# Protein IRL10 (RL10) in Human cytomegalovirus

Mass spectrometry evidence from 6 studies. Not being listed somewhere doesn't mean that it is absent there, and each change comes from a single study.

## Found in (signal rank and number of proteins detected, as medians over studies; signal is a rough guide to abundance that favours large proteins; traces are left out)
HFFF2 cells (Homo sapiens with Human betaherpesvirus 5): #2200 of 6800 (1 study)
HFFF-TERT fibroblasts (Homo sapiens with Human betaherpesvirus 5): #3300 of 7800 (1 study)
fibroblasts (Homo sapiens with human cytomegalovirus): #4500 of 6600 (1 study)

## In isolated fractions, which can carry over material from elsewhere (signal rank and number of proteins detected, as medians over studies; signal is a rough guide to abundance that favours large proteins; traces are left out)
HF-TERT fibroblasts, cell surface (Homo sapiens with human cytomegalovirus): #93 of 1700 (1 study)
virions (Human betaherpesvirus 5 with Homo sapiens): #110 of 1800 (1 study)
fibroblasts, virions (human cytomegalovirus with Homo sapiens): #53 of 400 (1 study)

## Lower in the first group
HCMV lacking UL148 vs wild-type HCMV, in cell surface of human HF-TERT fibroblasts infected with HCMV for 72 h: 2.1-fold (n=2)
HCMV lacking UL148 and UL148D vs wild-type HCMV, in cell surface of human HF-TERT fibroblasts infected with HCMV for 72 h: 2-fold (n=2)